**Ifng, Interferon gamma, Mus musculus**

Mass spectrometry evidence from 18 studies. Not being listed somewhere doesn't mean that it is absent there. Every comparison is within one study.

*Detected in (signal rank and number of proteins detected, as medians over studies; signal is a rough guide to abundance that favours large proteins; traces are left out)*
• T-cell blasts: #510 of 4100 (1 study)
• natural killer cells: #1700 of 4600 (2 studies, 1300 to 2100)
• CD8+ T cells: #2600 of 5700 (7 studies, 480 to 4400)
• γδT17 cells: #3800 of 6100 (1 study)
• cytotoxic T cells: #4300 of 6800 (3 studies, 4200 to 4300)
• CD4+ T cells: #4500 of 6900 (2 studies, 3700 to 5400)

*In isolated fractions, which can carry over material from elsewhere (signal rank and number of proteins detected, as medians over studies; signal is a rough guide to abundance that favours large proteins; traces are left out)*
• T-cell blasts, T-cell immunological synaptosomes: #680 of 3300 (1 study)
• T-cell blasts, exosomes: #670 of 3100 (1 study)

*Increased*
• FOXK1 overexpression vs empty vector, both activated with CD3/CD28 for 24 h, in primary CD4+ T cells from mice transduced with a Foxk1 vector vs primary CD4+ T cells from mice transduced with an empty vector: 1.9-fold (n=4)
• FOXK1 overexpression vs empty vector, both activated with CD3/CD28 for 48 h, in primary CD4+ T cells from mice transduced with a Foxk1 vector vs primary CD4+ T cells from mice transduced with an empty vector: 1.9-fold (n=4)
• CD3/CD28 activation for 24 h vs non-stimulated, empty vector, in primary CD4+ T cells from mice transduced with an empty vector: 8.4-fold (n=4)
• CD3/CD28 activation for 48 h vs non-stimulated, empty vector, in primary CD4+ T cells from mice transduced with an empty vector: 8.4-fold (n=4)
• AGN192403 vs vehicle, in anti-CD3-activated CD8 T cells from spleens of OT-I/Cas9 mice, expanded in culture: 1.6-fold (n=3)
• Tmed10 knockout vs non-targeting control sgRNA, in anti-CD3-activated CD8 T cells from spleens of OT-I/Cas9 mice, expanded in culture: 2-fold (n=6)
• D-alpha-hydroxybutyrate vs control, in activated CD8+ T cells isolated from spleen and lymph nodes of mice: 7.6-fold (n=3)
• CD3/CD28 stimulation for 48 h vs not stimulated, Foxk1 knockout, in CD8+ T cells from wild-type mice: quantified only in KO 48 h (n=4)
• 4.5 h anti-CD3 restimulation vs IL-2 only, wild type, in in vitro activated cytotoxic T lymphocytes from mouse, maintained in IL-2: 77-fold (n=4)
• 4.5 h anti-CD3 restimulation vs IL-2 only, Usp30 knockout, in in vitro activated cytotoxic T lymphocytes from mouse, maintained in IL-2: 45-fold (n=4)
• TCR restimulation (4 h) vs unstimulated, in cytotoxic CD8+ T cells (CTL) generated in culture from P14 TCR-transgenic mouse lymphocytes: 270-fold (n=3)
• anti-CD3 restimulation (4.5 h) vs IL-2 maintained unstimulated, both untreated, in mouse cytotoxic T lymphocytes (CD8+ effector T cells) expanded in culture: 79-fold (n=4)
• hypoxia vs normoxia, wild type, in murine T cells: 5.3-fold (n=4)

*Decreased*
• PD184352 (2 uM) vs no inhibitor, both GP33-stimulated for 24 h, in CD8 T cells sorted from lymph nodes of P14 TCR-transgenic mice after in vitro peptide stimulation: 6.8-fold (n=3)
• Usp30 knockout vs wild type, both restimulated with anti-CD3 for 4.5 h, in in vitro activated cytotoxic T lymphocytes from mouse, maintained in IL-2: 2.1-fold (n=4)
• cycloheximide vs none, during 4.5 h anti-CD3 restimulation, wild type, in in vitro activated cytotoxic T lymphocytes from mouse, maintained in IL-2: 75-fold (n=4)
• cycloheximide vs none, during 4.5 h anti-CD3 restimulation, Usp30 knockout, in in vitro activated cytotoxic T lymphocytes from mouse, maintained in IL-2: 43-fold (n=4)
• PDK1 inhibitor vs vehicle, both TCR stimulated for 4 h, in secreted proteins in serum-free culture supernatant of in vitro activated and expanded CD8+ cytotoxic T cells (CTL) from P14 TCR-transgenic mice: 21-fold (n=3)
• doxycycline (4.5 h) vs untreated, both restimulated with anti-CD3, in mouse cytotoxic T lymphocytes (CD8+ effector T cells) expanded in culture: 7.7-fold (n=4)
• actinomycin D vs DMSO in anti-CD3-stimulated cells (4 h), in in vitro-differentiated OT-I effector cytotoxic T lymphocytes from mouse splenocytes: 24-fold (n=4)

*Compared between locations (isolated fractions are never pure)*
• TIS vs parental cell lysate, in Mus musculus T-cell blasts: 28-fold higher (n=3)
• exosomes vs parental cell lysate, in Mus musculus T-cell blasts: 42-fold higher (n=3)
• TIS vs parental cell lysate, in Mus musculus T-cell blasts: 2.8-fold higher (n=3)
• exosomes vs parental cell lysate, in Mus musculus T-cell blasts: 1.9-fold higher (n=3)
• CD8+ vs CD4+ T-cell blast lysate, in Mus musculus T-cell blasts: 36-fold higher (n=3)